Title: Proteins co-purifying with FLAG-tagged TOMM22 from human HEK293T mitochondria, without crosslinking

The TOM complex in the outer mitochondrial membrane is the main entry gate for proteins that are made in the cytosol and imported into mitochondria. TOMM22 is a central receptor subunit of this complex. Mitochondria were isolated from HEK293T cells expressing FLAG-tagged TOMM22 or carrying an empty vector, solubilized in the mild detergent digitonin, and purified on anti-FLAG beads with peptide elution. Proteins enriched over the empty-vector control are candidate TOM complex members or interactors.

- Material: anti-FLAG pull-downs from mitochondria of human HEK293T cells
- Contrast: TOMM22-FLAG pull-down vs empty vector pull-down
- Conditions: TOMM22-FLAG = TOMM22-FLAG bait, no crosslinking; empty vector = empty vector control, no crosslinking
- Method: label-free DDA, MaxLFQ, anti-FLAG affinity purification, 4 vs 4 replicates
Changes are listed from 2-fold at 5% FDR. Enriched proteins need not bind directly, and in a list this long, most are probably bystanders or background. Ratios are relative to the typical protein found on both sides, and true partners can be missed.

Of 2028 proteins compared, 285 were enriched.

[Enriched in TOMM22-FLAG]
symbol	accession	protein	fold	q
TOMM6	Q96B49	Mitochondrial import receptor subunit TOM6 homolog	120×	3e-06
TOMM40	O96008	Mitochondrial import receptor subunit TOM40 homolog	110×	5e-05
TOMM5	Q8N4H5	Mitochondrial import receptor subunit TOM5 homolog	100×	3e-06
TOMM7	Q9P0U1	Mitochondrial import receptor subunit TOM7 homolog	100×	0.0003
GDAP1	Q8TB36	Ganglioside-induced differentiation-associated protein 1	88×	0.0005
TOMM20	Q15388	Mitochondrial import receptor subunit TOM20 homolog	80×	2e-05
TOMM22	Q9NS69	Mitochondrial import receptor subunit TOM22 homolog	54×	0.0003
TRABD	Q9H4I3	TraB domain-containing protein	49×	7e-05
PLGRKT	Q9HBL7	Plasminogen receptor (KT)	39×	0.001
MTARC2	Q969Z3	Mitochondrial amidoxime reducing component 2	36×	0.0007
FKBP8	Q14318	Peptidyl-prolyl cis-trans isomerase FKBP8	27×	0.001
AHSA1	O95433	Activator of 90 kDa heat shock protein ATPase homolog 1	23×	0.001
GK	P32189	Glycerol kinase	20×	0.0002
MFN1	Q8IWA4	Mitofusin-1	18×	0.0003
FUNDC1	Q8IVP5	FUN14 domain-containing protein 1	17×	0.0001
MGST3	O14880	Glutathione S-transferase 3, mitochondrial	15×	0.0003
HSPA1A	P0DMV8	Heat shock 70 kDa protein 1A	14×	0.002
SARM1	Q6SZW1	NAD(+) hydrolase SARM1	14×	0.001
TIMM21	Q9BVV7	Mitochondrial import inner membrane translocase subunit Tim21	14×	0.0004
MTX2	O75431	Metaxin-2	13×	2e-05
STUB1	Q9UNE7	E3 ubiquitin-protein ligase CHIP	13×	0.001
CHCHD3	Q9NX63	MICOS complex subunit MIC19	12×	2e-05
SAMM50	Q9Y512	Sorting and assembly machinery component 50 homolog	12×	2e-05
TMEM11	P17152	Transmembrane protein 11, mitochondrial	11×	0.0003
IMMT	Q16891	MICOS complex subunit MIC60	10×	2e-05
DNAJC11	Q9NVH1	DnaJ homolog subfamily C member 11	10×	0.0007
MICOS13	Q5XKP0	MICOS complex subunit MIC13	10×	0.0003
HM13	Q8TCT9	Signal peptide peptidase	9.8×	0.002
CHCHD6	Q9BRQ6	MICOS complex subunit MIC25	9.6×	0.0003
APOO	Q9BUR5	MICOS complex subunit MIC26	9.5×	2e-05
DNAJA2	O60884	DnaJ homolog subfamily A member 2	9.3×	0.0003
BAG2	O95816	BAG family molecular chaperone regulator 2	8.8×	0.002
SLC27A2	O14975	Long-chain fatty acid transport protein 2	8.8×	0.002
RHOT1	Q8IXI2	Mitochondrial Rho GTPase 1	8.7×	0.0005
YKT6	O15498	Synaptobrevin homolog YKT6	8.4×	0.0006
HSPA8	P11142	Heat shock cognate 71 kDa protein	8.4×	0.002
COMTD1	Q86VU5	Catechol O-methyltransferase domain-containing protein 1	8.2×	0.003
DNAJA1	P31689	DnaJ homolog subfamily A member 1	8.2×	0.003
SCCPDH	Q8NBX0	Saccharopine dehydrogenase-like oxidoreductase	7.8×	0.0003
MFN2	O95140	Mitofusin-2	7.8×	0.0008
MTX1	Q13505	Metaxin-1	7.8×	0.0007
HSDL1	Q3SXM5	Inactive hydroxysteroid dehydrogenase-like protein 1	7.6×	0.0003
DNAJA3	Q96EY1	DnaJ homolog subfamily A member 3, mitochondrial	7.4×	0.003
TUBA4A	P68366	Tubulin alpha-4A chain	7.3×	0.003
ATAD1	Q8NBU5	Outer mitochondrial transmembrane helix translocase	7.2×	0.0005
CSE1L	P55060	Exportin-2	7.1×	0.0003
VDAC2	P45880	Non-selective voltage-gated ion channel VDAC2	7×	0.0009
DNM1L	O00429	Dynamin-1-like protein	7×	0.0003
TUBA1A	Q71U36	Tubulin alpha-1A chain	6.9×	0.001
BAK1	Q16611	Bcl-2 homologous antagonist/killer	6.9×	0.0003
APOOL	Q6UXV4	MICOS complex subunit MIC27	6.9×	0.0003
GET4	Q7L5D6	Golgi to ER traffic protein 4 homolog	6.8×	0.0009
RHOT2	Q8IXI1	Mitochondrial Rho GTPase 2	6.8×	0.001
MTCH2	Q9Y6C9	Mitochondrial carrier homolog 2	6.8×	0.0003
CAD	P27708	Multifunctional protein CAD	6.6×	0.006
VDAC1	P21796	Non-selective voltage-gated ion channel VDAC1	6.6×	0.0009
ATXN10	Q9UBB4	Ataxin-10	6.5×	0.0003
TIMM17A	Q99595	Mitochondrial import inner membrane translocase subunit Tim17-A	6.5×	0.0005
DGKE	P52429	Diacylglycerol kinase epsilon	6.4×	0.006
VPS13A	Q96RL7	Intermembrane lipid transfer protein VPS13A	6.3×	0.0007
SLC27A4	Q6P1M0	Long-chain fatty acid transport protein 4	6.2×	0.0003
TUBA1C	Q9BQE3	Tubulin alpha-1C chain	6.1×	0.003
VDAC3	Q9Y277	Non-selective voltage-gated ion channel VDAC3	6×	0.0007
ARMCX3	Q9UH62	Armadillo repeat-containing X-linked protein 3	5.9×	0.001
SYNJ2BP	P57105	Synaptojanin-2-binding protein	5.9×	0.002
MICOS10	Q5TGZ0	MICOS complex subunit MIC10	5.9×	0.0005
ELOC	Q15369	Elongin-C	5.8×	0.004
TMEM33	P57088	Transmembrane protein 33	5.7×	0.0008
BAX	Q07812	Apoptosis regulator BAX	5.6×	0.0009
MAIP1	Q8WWC4	m-AAA protease-interacting protein 1, mitochondrial	5.4×	0.0008
ARMC1	Q9NVT9	Armadillo repeat-containing protein 1	5.4×	0.0007
NUP188	Q5SRE5	Nucleoporin NUP188	5.4×	0.02
SPCS2	Q15005	Signal peptidase complex subunit 2	5.2×	0.01
MAD2L1	Q13257	Mitotic spindle assembly checkpoint protein MAD2A	5.1×	0.003
XPO1	O14980	Exportin-1	5×	0.002
HAX1	O00165	HCLS1-associated protein X-1	5×	0.0005
SAR1A	Q9NR31	Small COPII coat GTPase SAR1A	5×	0.0004
SPCS3	P61009	Signal peptidase complex subunit 3	4.9×	0.006
RAB35	Q15286	Ras-related protein Rab-35	4.9×	0.003
TIMM17B	O60830	Mitochondrial import inner membrane translocase subunit Tim17-B	4.9×	0.0006
UBE2K	P61086	Ubiquitin-conjugating enzyme E2 K	4.9×	0.001
SEC11A	P67812	Signal peptidase complex catalytic subunit SEC11A	4.9×	0.002
SQSTM1	Q13501	Sequestosome-1	4.8×	0.004
MTARC1	Q5VT66	Mitochondrial amidoxime-reducing component 1	4.8×	0.002
TIMM23	O14925	Mitochondrial import inner membrane translocase subunit Tim23	4.8×	0.001
PHGDH	O43175	D-3-phosphoglycerate dehydrogenase	4.8×	0.004
MARCHF5	Q9NX47	E3 ubiquitin-protein ligase MARCHF5	4.7×	0.003
ARL1	P40616	ADP-ribosylation factor-like protein 1	4.7×	0.0004
ELOB	Q15370	Elongin-B	4.7×	0.0004
ANXA7	P20073	Annexin A7	4.7×	0.001
HK1	P19367	Hexokinase-1	4.6×	0.0003
TUBB	P07437	Tubulin beta chain	4.6×	0.005
RAB34	Q9BZG1	Ras-related protein Rab-34	4.5×	0.001
CPT1A	P50416	Carnitine O-palmitoyltransferase 1, liver isoform	4.5×	0.008
ACSL3	O95573	Fatty acid CoA ligase Acsl3	4.4×	0.004
EXD2	Q9NVH0	Exonuclease 3'-5' domain-containing protein 2	4.4×	0.003
GNAS	P63092	Guanine nucleotide-binding protein G(s) subunit alpha isoforms short	4.4×	0.01
DHRS7B	Q6IAN0	Dehydrogenase/reductase SDR family member 7B	4.4×	0.002
ACAP2	Q15057	Arf-GAP with coiled-coil, ANK repeat and PH domain-containing protein 2	4.3×	0.02
OCIAD1	Q9NX40	OCIA domain-containing protein 1	4.3×	0.0009
ISYNA1	Q9NPH2	Inositol-3-phosphate synthase 1	4.2×	0.01
TOMM70	O94826	Mitochondrial import receptor subunit TOM70	4.1×	0.002
TMEM14C	Q9P0S9	Transmembrane protein 14C	4×	0.0009
ARF5	P84085	ADP-ribosylation factor 5	4×	0.001
TNPO1	Q92973	Transportin-1	4×	0.0008
HSPA4L	O95757	Heat shock 70 kDa protein 4L	4×	0.01
PEX3	P56589	Peroxisomal biogenesis factor 3	4×	0.003
FUNDC2	Q9BWH2	FUN14 domain-containing protein 2	4×	0.002
FAF2	Q96CS3	FAS-associated factor 2	3.9×	0.007
CORO7	P57737	Coronin-7	3.9×	0.002
HSPH1	Q92598	Heat shock protein 105 kDa	3.9×	0.005
FADS1	O60427	Acyl-CoA (8-3)-desaturase	3.8×	0.02
GCN1	Q92616	Stalled ribosome sensor GCN1	3.8×	0.009
TUBB4B	P68371	Tubulin beta-4B chain	3.8×	0.01
NUP205	Q92621	Nuclear pore complex protein Nup205	3.8×	0.005
RMDN3	Q96TC7	Regulator of microtubule dynamics protein 3	3.8×	0.001
RPS27	P42677	Small ribosomal subunit protein eS27	3.8×	0.0007
TUBB4A	P04350	Tubulin beta-4A chain	3.6×	0.008
NACA	E9PAV3	Nascent polypeptide-associated complex subunit alpha, muscle-specific form	3.6×	0.0009
COPZ1	P61923	Coatomer subunit zeta-1	3.5×	0.003
AGK	Q53H12	Acylglycerol kinase, mitochondrial	3.5×	0.002
MAVS	Q7Z434	Mitochondrial antiviral-signaling protein	3.5×	0.0008
TSPO	P30536	Translocator protein	3.5×	0.005
HSPA4	P34932	Heat shock 70 kDa protein 4	3.4×	0.0007
USO1	O60763	General vesicular transport factor p115	3.4×	0.002
ARF4	P18085	ADP-ribosylation factor 4	3.4×	0.006
CLPB	Q9H078	Mitochondrial disaggregase	3.4×	0.002
RFC5	P40937	Replication factor C subunit 5	3.4×	0.002
CAPNS1	P04632	Calpain small subunit 1	3.4×	0.02
ATAD3A	Q9NVI7	ATPase family AAA domain-containing protein 3A	3.4×	0.003
SCAMP2	O15127	Secretory carrier-associated membrane protein 2	3.4×	0.006
IPO5	O00410	Importin-5	3.4×	0.004
UBE2N	P61088	Ubiquitin-conjugating enzyme E2 N	3.3×	0.01
AP3D1	O14617	AP-3 complex subunit delta-1	3.3×	0.05
TUBGCP2	Q9BSJ2	Gamma-tubulin complex component 2	3.3×	0.001
PSMA2	P25787	Proteasome subunit alpha type-2	3.3×	0.007
TMX2	Q9Y320	Thioredoxin-related transmembrane protein 2	3.3×	0.002
MTFR1L	Q9H019	Mitochondrial fission regulator 1-like	3.3×	0.03
CUL4B	Q13620	Cullin-4B	3.2×	0.01
COPB1	P53618	Coatomer subunit beta	3.2×	0.0008
CACYBP	Q9HB71	Calcyclin-binding protein	3.2×	0.002
TMUB1	Q9BVT8	Transmembrane and ubiquitin-like domain-containing protein 1	3.2×	0.0008
VAT1	Q99536	Synaptic vesicle membrane protein VAT-1 homolog	3.2×	0.003
LMF2	Q9BU23	Lipase maturation factor 2	3.2×	0.02
TIMM8A	O60220	Mitochondrial import inner membrane translocase subunit Tim8 A	3.2×	0.03
CLPTM1L	Q96KA5	Lipid scramblase CLPTM1L	3.2×	0.001
DNAJC7	Q99615	DnaJ homolog subfamily C member 7	3.1×	0.007
UMPS	P11172	Uridine 5'-monophosphate synthase	3.1×	0.003
ROMO1	P60602	Reactive oxygen species modulator 1	3.1×	0.004
AAAS	Q9NRG9	Aladin	3.1×	0.001
YME1L1	Q96TA2	ATP-dependent zinc metalloprotease YME1L1	3.1×	0.001
RMND1	Q9NWS8	Required for meiotic nuclear division protein 1 homolog	3.1×	0.001
TUBB2A	Q13885	Tubulin beta-2A chain	3.1×	0.0008
TIMM13	Q9Y5L4	Mitochondrial import inner membrane translocase subunit Tim13	3×	0.008
RAB4A	P20338	Ras-related protein Rab-4A	3×	0.001
HSD17B11	Q8NBQ5	Estradiol 17-beta-dehydrogenase 11	3×	0.0009
TMEM126A	Q9H061	Transmembrane protein 126A	3×	0.002
SNAP47	Q5SQN1	Synaptosomal-associated protein 47	3×	0.01
NTPCR	Q9BSD7	Cancer-related nucleoside-triphosphatase	3×	0.002
SPG7	Q9UQ90	Mitochondrial inner membrane m-AAA protease component paraplegin	3×	0.004
NME3	Q13232	Nucleoside diphosphate kinase 3	3×	0.008
ABCD3	P28288	ATP-binding cassette sub-family D member 3	2.9×	0.003
NAMPT	P43490	Nicotinamide phosphoribosyltransferase	2.9×	0.01
NUP62	P37198	Nuclear pore glycoprotein p62	2.9×	0.002
ARL2	P36404	ADP-ribosylation factor-like protein 2	2.9×	0.003
ACSL1	P33121	Long-chain-fatty-acid--CoA ligase 1	2.9×	0.003
ALDH3A2	P51648	Aldehyde dehydrogenase family 3 member A2	2.9×	0.0003
FPGS	Q05932	Folylpolyglutamate synthase, mitochondrial	2.9×	0.02
COPE	O14579	Coatomer subunit epsilon	2.9×	0.008
NDUFV3	P56181	NADH dehydrogenase [ubiquinone] flavoprotein 3, mitochondrial	2.9×	0.009
EIF4G1	Q04637	Eukaryotic translation initiation factor 4 gamma 1	2.8×	0.003
DNAJC19	Q96DA6	Mitochondrial import inner membrane translocase subunit TIM14	2.8×	0.001
NUP93	Q8N1F7	Nuclear pore complex protein Nup93	2.8×	0.002
CYB5R3	P00387	NADH-cytochrome b5 reductase 3	2.8×	0.005
GBF1	Q92538	Golgi-specific brefeldin A-resistance guanine nucleotide exchange factor 1	2.8×	0.03
NME2	P22392	Nucleoside diphosphate kinase B	2.7×	0.01
PSMC2	P35998	26S proteasome regulatory subunit 7	2.7×	0.001
SLC30A6	Q6NXT4	Zinc transporter 6	2.7×	0.007
RPS27A	P62979	Ubiquitin-ribosomal protein eS31 fusion protein	2.7×	0.001
SEC22A	Q96IW7	Vesicle-trafficking protein SEC22a	2.7×	0.004
COQ8B	Q96D53	Atypical kinase COQ8B, mitochondrial	2.7×	0.04
PDCD6IP	Q8WUM4	Programmed cell death 6-interacting protein	2.6×	0.003
FOXRED2	Q8IWF2	FAD-dependent oxidoreductase domain-containing protein 2	2.6×	0.002
COPG1	Q9Y678	Coatomer subunit gamma-1	2.6×	0.001
TIMM44	O43615	Mitochondrial import inner membrane translocase subunit TIM44	2.6×	0.01
GPD2	P43304	Glycerol-3-phosphate dehydrogenase, mitochondrial	2.6×	0.0005
TIMM22	Q9Y584	Mitochondrial import inner membrane translocase subunit Tim22	2.6×	0.009
UBQLN1	Q9UMX0	Ubiquilin-1	2.6×	0.007
SMC4	Q9NTJ3	Structural maintenance of chromosomes protein 4	2.6×	0.01
SDF2	Q99470	Stromal cell-derived factor 2	2.5×	0.003
EIF4A1	P60842	Eukaryotic initiation factor 4A-I	2.5×	0.02
SFXN2	Q96NB2	Sideroflexin-2	2.5×	0.002
SEC62	Q99442	Translocation protein SEC62	2.5×	0.007
COPS3	Q9UNS2	COP9 signalosome complex subunit 3	2.5×	0.01
CLGN	O14967	Calmegin	2.5×	0.01
TIMM29	Q9BSF4	Mitochondrial import inner membrane translocase subunit Tim29	2.5×	0.002
TIMM8B	Q9Y5J9	Mitochondrial import inner membrane translocase subunit Tim8 B	2.5×	0.007
FASN	P49327	Fatty acid synthase	2.5×	0.01
RAB1A	P62820	Ras-related protein Rab-1A	2.5×	0.005
RAB10	P61026	Ras-related protein Rab-10	2.5×	0.005
BRI3BP	Q8WY22	BRI3-binding protein	2.5×	0.001
CNOT1	A5YKK6	CCR4-NOT transcription complex subunit 1	2.4×	0.02
RAB6A	P20340	Ras-related protein Rab-6A	2.4×	0.002
CAND1	Q86VP6	Cullin-associated NEDD8-dissociated protein 1	2.4×	0.001
CISD1	Q9NZ45	CDGSH iron-sulfur domain-containing protein 1	2.4×	0.006
SF3B6	Q9Y3B4	Splicing factor 3B subunit 6	2.4×	0.05
ABCE1	P61221	ATP-binding cassette sub-family E member 1	2.4×	0.004
PFDN2	Q9UHV9	Prefoldin subunit 2	2.4×	0.002
ARF3	P61204	ADP-ribosylation factor 3	2.4×	0.007
COPA	P53621	Coatomer subunit alpha	2.4×	0.002
COMMD4	Q9H0A8	COMM domain-containing protein 4	2.4×	0.004
ATP13A1	Q9HD20	Endoplasmic reticulum transmembrane helix translocase	2.4×	0.006
SMC2	O95347	Structural maintenance of chromosomes protein 2	2.4×	0.002
RAB7A	P51149	Ras-related protein Rab-7a	2.3×	0.006
COMMD9	Q9P000	COMM domain-containing protein 9	2.3×	0.03
STX18	Q9P2W9	Syntaxin-18	2.3×	0.004
ILVBL	A1L0T0	2-hydroxyacyl-CoA lyase 2	2.3×	0.001
CDK1	P06493	Cyclin-dependent kinase 1	2.3×	0.003
SFXN4	Q6P4A7	Sideroflexin-4	2.3×	0.0008
ZW10	O43264	Centromere/kinetochore protein zw10 homolog	2.3×	0.002
RHBDD2	Q6NTF9	Rhomboid domain-containing protein 2	2.3×	0.005
NT5C3A	Q9H0P0	Cytosolic 5'-nucleotidase 3A	2.3×	0.002
CYB5R1	Q9UHQ9	NADH-cytochrome b5 reductase 1	2.3×	0.008
CYB5B	O43169	Cytochrome b5 type B	2.3×	0.001
IRS4	O14654	Insulin receptor substrate 4	2.3×	0.008
HSD17B12	Q53GQ0	Very-long-chain 3-oxoacyl-CoA reductase	2.3×	0.006
UQCC3	Q6UW78	Ubiquinol-cytochrome-c reductase complex assembly factor 3	2.3×	0.004
PHB2	Q99623	Prohibitin-2	2.3×	0.001
PHB1	P35232	Prohibitin 1	2.3×	0.0007
DNAJB11	Q9UBS4	DnaJ homolog subfamily B member 11	2.2×	0.003
TMEM126B	Q8IUX1	Complex I assembly factor TMEM126B, mitochondrial	2.2×	0.002
RAB5A	P20339	Ras-related protein Rab-5A	2.2×	0.001
TIMM50	Q3ZCQ8	Mitochondrial import inner membrane translocase subunit TIM50	2.2×	0.003
TIMM10B	Q9Y5J6	Mitochondrial import inner membrane translocase subunit Tim10 B	2.2×	0.003
CHP1	Q99653	Calcineurin B homologous protein 1	2.2×	0.002
ARL6IP5	O75915	PRA1 family protein 3	2.2×	0.003
RAB18	Q9NP72	Ras-related protein Rab-18	2.2×	0.009
RAB1B	Q9H0U4	Ras-related protein Rab-1B	2.2×	0.004
GHITM	Q9H3K2	Growth hormone-inducible transmembrane protein	2.2×	0.001
ERLIN2	O94905	Erlin-2	2.2×	0.0008
RAB5C	P51148	Ras-related protein Rab-5C	2.2×	0.004
AFG3L2	Q9Y4W6	Mitochondrial inner membrane m-AAA protease component AFG3L2	2.2×	0.003
GTPBP8	Q8N3Z3	GTP-binding protein 8	2.2×	0.01
GTF3C5	Q9Y5Q8	General transcription factor 3C polypeptide 5	2.2×	0.01
MPV17	P39210	Mitochondrial inner membrane protein Mpv17	2.2×	0.008
RAB14	P61106	Ras-related protein Rab-14	2.1×	0.003
ARCN1	P48444	Coatomer subunit delta	2.1×	0.01
STOML2	Q9UJZ1	Stomatin-like protein 2, mitochondrial	2.1×	0.001
NEDD8	Q15843	Ubiquitin-like protein NEDD8	2.1×	0.03
GIT1	Q9Y2X7	ARF GTPase-activating protein GIT1	2.1×	0.03
UBE2G2	P60604	Ubiquitin-conjugating enzyme E2 G2	2.1×	0.002
FKBP15	Q5T1M5	FK506-binding protein 15	2.1×	0.002
SMIM12	Q96EX1	Small integral membrane protein 12	2.1×	0.02
COQ5	Q5HYK3	2-methoxy-6-polyprenyl-1,4-benzoquinol methylase, mitochondrial	2.1×	0.006
IPO7	O95373	Importin-7	2.1×	0.009
TP53	P04637	Cellular tumor antigen p53	2.1×	0.002
NUP133	Q8WUM0	Nuclear pore complex protein Nup133	2.1×	0.002
PDCD6	O75340	Programmed cell death protein 6	2.1×	0.007
RAB13	P51153	Ras-related protein Rab-13	2.1×	0.007
PON2	Q15165	Serum paraoxonase/arylesterase 2	2.1×	0.008
RPA2	P15927	Replication protein A 32 kDa subunit	2×	0.003
PSMC4	P43686	26S proteasome regulatory subunit 6B	2×	0.02
TRIM28	Q13263	Transcription intermediary factor 1-beta	2×	0.002
FDFT1	P37268	Squalene synthase	2×	0.009
SCO2	O43819	Protein SCO2 homolog, mitochondrial	2×	0.002
GPAA1	O43292	GPI-anchor transamidase component GPAA1	2×	0.009
TMEM256	Q8N2U0	Transmembrane protein 256	2×	0.001
ATP2A2	P16615	Sarcoplasmic/endoplasmic reticulum calcium ATPase 2	2×	0.007

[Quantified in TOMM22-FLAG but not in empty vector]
symbol	protein id	protein name	replicates detected
MTX3	Q5HYI7	Metaxin-3	4/4
HSPA1L	P34931	Heat shock 70 kDa protein 1-like	4/4
RAB29	O14966	Ras-related protein Rab-7L1	4/4
RNF121	Q9H920	E3 ubiquitin ligase RNF121	4/4
MUL1	Q969V5	Mitochondrial ubiquitin ligase activator of NFKB 1	4/4
ABCB8	Q9NUT2	Mitochondrial potassium channel ATP-binding subunit	4/4
MAGED2	Q9UNF1	Melanoma-associated antigen D2	4/4
CCDC127	Q96BQ5	Coiled-coil domain-containing protein 127	4/4
SPART	Q8N0X7	Spartin	4/4
AGPAT5	Q9NUQ2	1-acyl-sn-glycerol-3-phosphate acyltransferase epsilon	4/4
BAG5	Q9UL15	BAG family molecular chaperone regulator 5	4/4
MYO19	Q96H55	Unconventional myosin-XIX	4/4
ABCD1	P33897	ATP-binding cassette sub-family D member 1	4/4
BNIP3	Q12983	BCL2/adenovirus E1B 19 kDa protein-interacting protein 3	4/4
GAPVD1	Q14C86	GTPase-activating protein and VPS9 domain-containing protein 1	4/4
RAB39B	Q96DA2	Ras-related protein Rab-39B	4/4
KIF11	P52732	Kinesin-like protein KIF11	4/4

The core TOM subunits lead the list: the channel TOMM40, the small subunits TOMM5, TOMM6 and TOMM7, and the receptors TOMM20 and TOMM22. Further down are SAMM50 and metaxins of the outer-membrane sorting machinery, MICOS subunits (IMMT, CHCHD3, MICOS13) that link the outer and inner membranes, and chaperone and quality-control factors such as HSPA1A and STUB1. The bait was overexpressed, so part of its own enrichment reflects the tagged construct.